Title: larp1b La ribonucleoprotein 1B in Danio rerio [A0A8M2B4Y8]

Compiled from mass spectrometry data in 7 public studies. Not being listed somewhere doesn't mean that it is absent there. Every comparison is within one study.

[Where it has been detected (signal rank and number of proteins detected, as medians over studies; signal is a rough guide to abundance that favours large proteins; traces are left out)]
* PAC2 cells — rank 1200 of 6400 (1 study)
* liver — rank 1500 of 5200 (1 study)
* larva — rank 2000 of 6000 (1 study)
* embryo — rank 2400 of 7700 (1 study)
* larval trunk — rank 2200 of 5700 (1 study)
* atrium — rank 2500 of 5300 (1 study)
* ventricle — rank 2900 of 5000 (1 study)
* sperm — rank 3000 of 4700 (1 study)